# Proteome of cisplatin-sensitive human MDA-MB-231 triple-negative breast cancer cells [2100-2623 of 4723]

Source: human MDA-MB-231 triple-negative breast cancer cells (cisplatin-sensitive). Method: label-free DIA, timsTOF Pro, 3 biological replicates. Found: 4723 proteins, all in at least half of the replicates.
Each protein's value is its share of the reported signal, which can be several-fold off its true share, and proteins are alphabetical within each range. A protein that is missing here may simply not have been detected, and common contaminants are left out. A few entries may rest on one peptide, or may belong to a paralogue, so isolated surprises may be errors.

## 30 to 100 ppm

• AAMDC
• ABCB1
• ABCB10
• ABCB6
• ABCB7
• ABCB8
• ABCC1
• ABCF3
• ABI1
• ABRAXAS2
• ACAD8
• ACADM
• ACBD3
• ACTR10
• ACY1
• ADI1
• AFG2A
• AFG3L2
• AGFG1
• AGFG2
• AIF1L
• AKR7A2
• AKT1
• ALDH16A1
• ANAPC2
• ANKMY2
• ANLN
• ANO6
• AP1S2
• AP3D1
• AP3M1
• APH1A
• APLP2
• APPL1
• AQR
• ARHGAP17
• ARHGDIB
• ARHGEF7
• ARIH1
• ARMC1
• ARRB2
• ATG7
• ATP6AP1
• ATP6AP2
• ATXN2
• AZGP1
• BABAM2
• BACC1
• BAZ1A
• BBLN
• BCL2L1
• BCLAF1
• BCS1L
• BNIP1
• BRK1
• CADM4
• CAMK1
• CBX5
• CCDC12
• CCDC47
• CCDC88A
• CCDC93
• CDC123
• CDC16
• CDC40
• CDC73
• CDIPT
• CDK2
• CDK9
• CEBPZ
• CERS2
• CETN2/CETN1
• CGGBP1
• CHERP
• CHKA
• CHMP7
• CIAO2B
• CISD1
• CIT
• CLASP1
• CLIP2
• CLPP
• CMAS
• CNOT8
• CNPY4
• COL17A1
• COL5A1
• COMMD2
• COX14
• COX6A1
• CP
• CPSF1
• CPSF3
• CPSF4
• CRKL
• CRNKL1
• CSRP2
• CTH
• CTNNA1
• CTPS2
• CTTNBP2NL
• CUEDC2
• CUL3
• CUL4A
• CXXC1
• CYSTM1
• DCAF13
• DCTN4
• DCTN6
• DDA1
• DDR2
• DDX10
• DDX31
• DDX41
• DDX49
• DDX50
• DDX56
• DGLUCY
• DHRS4L1/DHRS4
• DHX36
• DHX37
• DIAPH1
• DLGAP4
• DNAJB2
• DNAJC11
• DNAJC9
• DNTTIP2
• DOCK10
• DPH5
• DPP9
• DSG3
• ECPAS
• EEF1AKMT1
• EEIG2
• EHMT2
• EIF2B1
• ELMO2
• EMC6
• EMG1
• EML2
• EML4
• EOGT
• EP300
• EPS15
• ERC1
• ERCC6L
• ERI3
• ESF1
• ETV6
• EXOC1
• EXOC4
• EXOC7
• EXOSC4
• EXOSC5
• EXOSC7
• EXOSC8
• FABP3
• FAM120A
• FAM91A1
• FAM98A
• FAM98B
• FBXO22
• FHOD1
• FILIP1L
• FNBP4
• FNTB
• FYTTD1
• G3BP2
• GABPA
• GATAD2A
• GCAT
• GEMIN2
• GFUS
• GHITM
• GIPC1
• GLB1L
• GLG1
• GLRX5
• GNAO1
• GNL2
• GNL3
• GPAT4
• GPNMB
• GPX7
• GRWD1
• GSS
• GTF3C2
• GTF3C3
• HCLS1
• HEXA
• HEXIM2
• HID1
• HLTF
• HMBS
• HMOX1
• HPF1
• HRAS
• HSDL1
• HSPG2
• HTATIP2
• HTATSF1
• IFITM1/IFITM3/IFITM2
• IL12RB2
• IL6ST
• IMP3
• INTS1
• INTS3
• ITGA6
• JUND
• KIF13B
• KIF16B
• KIF9
• KIFC1
• KIRREL1
• KRI1
• L1CAM
• L2HGDH
• LAMC1
• LAMTOR3
• LAMTOR4
• LARP7
• LEMD2
• LEO1
• LGALSL
• LIG3
• LMCD1
• LPCAT1
• LPP
• LSM11
• LSM2
• MAFG
• MAOA
• MAP2K4
• MAP4K4
• MAPK9
• MARK2
• MAX
• MCC
• MCRIP1
• MCTS1
• ME1
• MEA1
• MED10
• MIA2
• MIEN1
• MKI67
• MMS19
• MMUT
• MON2
• MORF4L1
• MROH1
• MRPL11
• MRPL15
• MRPL27
• MRPL39
• MRPL4
• MRPL44
• MRPL46
• MRPS16
• MSRB3
• MSTO1
• MTA1
• MTARC1
• MTCH1
• MYEF2
• MYO18A
• MYO18B
• MYO1D
• MYO6
• MYO7A
• NAGK
• NAPB
• NAPG
• NBN
• NCAPG
• NCAPH
• NCBP3
• NCDN
• NCEH1
• NDC1
• NDC80
• NDRG3
• NDUFA10
• NDUFAF1
• NDUFB3
• NDUFS6
• NEB
• NECAP1
• NEDD8
• NEK7
• NIT2
• NOB1
• NOL7
• NOP10
• NOP16
• NR3C1
• NRBP1
• NRDC
• NRM
• NRP2
• NT5C3A
• NT5DC3
• NUDT3
• NUDT4
• NUP133
• NUP160
• NUP188
• NUP210L
• NUP58
• NUP85
• NXT1
• OS9
• OTULIN
• PAF1
• PARN
• PATL1
• PBRM1
• PCM1
• PDK3
• PEX5
• PHLDB1
• PIGK
• PIGS
• PIGU
• PIK3C3
• PIK3R4
• PIP4K2C
• PITHD1
• PLEKHB2
• PLK1
• PLPP3
• PLRG1
• PLXNB2
• PML
• PMM2
• PMPCA
• POLR1A
• POLR1B
• POLR2E
• POLR2L
• POLR2M
• POM121C/POM121
• PPCS
• PPL
• PPP1R9B
• PPP2CB
• PPP2R2D
• PPP3CB
• PPP4R1
• PPP4R2
• PPP4R3A
• PPWD1
• PRIM1
• PRMT3
• PRORSD1P
• PRRC2C
• PSMG1
• PTBP2
• PTK2
• PTPN1
• PTPN12
• PTPN9
• PTRHD1
• PUS10
• PXN
• PYM1
• RAB3GAP1
• RAB5A
• RABEP2
• RABGAP1
• RABGGTA
• RAD50
• RAF1
• RANBP10
• RARS2
• RASA1
• RBFOX2/RBFOX1
• RBM15
• RBM26
• RBM4B
• RBMS1
• RCL1
• RFC1
• RNF185
• RNF213
• RNF40
• ROCK2
• RPA3
• RPF1
• RPL7L1
• RPP25L
• RPS6KB1
• RSL24D1
• RTF1
• SATB2
• SBNO1
• SCAMP1
• SCCPDH
• SCO1
• SCRIB
• SCRN1
• SDF2L1
• SEC16A
• SEC24B
• SEC24D
• SEC61A2
• SEH1L
• SEPTIN5
• SETD1A
• SGPP1
• SH3GLB2
• SIN3A
• SLC12A2
• SLC12A4
• SLC27A4
• SLC4A10
• SLC6A9
• SLFN5/SLFN13/SLFN11
• SLIRP
• SMAD2
• SMARCD2
• SMARCD3
• SMCHD1
• SMN1
• SNF8
• SNX4
• SNX8
• SRXN1
• SSU72
• STAM
• STAM2
• STAT3
• STIM2
• STK24
• STRBP
• STRN
• STX8
• STXBP3
• SUN2
• SUPT6H
• SUZ12
• SYAP1
• SYMPK
• SYNJ2BP
• TAF12
• TAP2
• TARBP1
• TBC1D9B
• TBCD
• TBL2
• TES
• TEX10
• TEX264
• TFB1M
• THOC2
• TIMM22
• TIMM44
• TLN2
• TM9SF2
• TMED2
• TMED3
• TMEM214
• TMTC3
• TRAPPC12
• TRAPPC4
• TRIP12
• TRMT2A
• TRRAP
• TSC22D1
• TTC27
• TTF2
• TUBGCP4
• TWF2
• TXN2
• TYMS
• UBA3
• UBE2D1/UBE2D4
• UBE2H
• UBE2O
• UBE2S
• UBE2V1
• UBE4A
• UBE4B
• UBFD1
• UBXN4
• UBXN7
• UGT2B11/UGT2B4/UGT2B7/…
• USP10
• USP19
• USP24
• USP9X
• UTP14A
• UTP15
• UTP20
• UTP4
• VAMP7
• VPS13C
• VPS4A
• VWA5A
• VWA8
• WASHC1/WASH3P/WASH2P
• WASHC4
• WASHC5
• WDFY1
• WDHD1
• WDR11
• WDR36
• WDR46
• WDR75
• XAB2
• XPO7
• XRCC1
• YARS2
• YES1
• YTHDC1
• YTHDC2
• YTHDF3
• ZBTB8OS
• ZC3H4
• ZC3HC1
• ZFPL1
• ZMIZ1
• ZNF622
• ZW10